## SUPPRESSOR-OF-WHITE-APRICOT/SURP RNA-binding domain containing protein 1 (SWAP1) in Arabidopsis thaliana [O49570]

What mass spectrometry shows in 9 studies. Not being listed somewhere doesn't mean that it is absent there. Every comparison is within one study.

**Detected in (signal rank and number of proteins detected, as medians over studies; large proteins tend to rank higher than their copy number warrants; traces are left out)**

- root	no. 1500 of 7800 (2 studies, 1200 to 1800)
- seed	no. 2700 of 7800 (1 study)
- whole plant	no. 4200 of 8500 (2 studies, 4200 to 4300)

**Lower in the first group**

- Arabidopsis thaliana Col-0 plants; nitrogen starvation vs control with nitrogen: quantified only in control (n=4)

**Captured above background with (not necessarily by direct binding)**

- streptavidin pull-downs from biotin-treated 7-day-old Arabidopsis thaliana seedlings; GBPL3-TurboID-3HA pull-down vs wild-type control pull-down: quantified only in GBPL3 bait (n=2)
- streptavidin pull-downs from 10-day-old Arabidopsis thaliana seedlings; ACINUS-TurboID vs TurboID-YFP control: 8.1x (n=3)
- streptavidin pull-downs from 10-day-old Arabidopsis thaliana seedlings; PININ-TurboID vs TurboID-YFP control: quantified only in PININ-TurboID (n=3)
- click-enriched newly synthesized proteins from Arabidopsis thaliana seedlings; AHA-labelled click enrichment vs no-AHA control: 2.2x (n=4)
- streptavidin pull-downs from biotin-treated Arabidopsis thaliana seedlings expressing TurboID fusions; RSB-TurboID pull-down vs YFP-TurboID control: 15x (n=3)